## EIF2A, Eukaryotic translation initiation factor 2A, Equus caballus [A0A3Q2IEN6]

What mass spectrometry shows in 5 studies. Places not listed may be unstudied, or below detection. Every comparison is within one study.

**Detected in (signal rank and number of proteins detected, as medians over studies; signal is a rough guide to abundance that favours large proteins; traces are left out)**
• articular cartilage	no. 1100 of 3000 (1 study)
• left ventricle	no. 1500 of 4500 (1 study)
• right atrium	no. 1600 of 4800 (1 study)
• right ventricle	no. 1600 of 4600 (1 study)
• superficial digital flexor tendon	no. 1700 of 4600 (1 study)
• common digital extensor tendon	no. 1600 of 3800 (1 study)
• left atrium	no. 1600 of 3500 (2 studies, 1500 to 1600)
• myofibroblasts	no. 1500 of 3200 (1 study)
• deep digital flexor tendon	no. 1900 of 3900 (1 study)